CKB Uncharacterized protein, Cavia porcellus [A0A286Y0N3]

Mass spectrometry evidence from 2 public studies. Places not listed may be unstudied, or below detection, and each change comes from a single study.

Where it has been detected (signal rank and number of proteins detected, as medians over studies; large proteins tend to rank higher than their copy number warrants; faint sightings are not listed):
retina [rank 18 of 6600 (1 study)]
cochlea [rank 45 of 1300 (1 study)]
choroid [rank 580 of 6700 (1 study)]
sclera [rank 630 of 6100 (1 study)]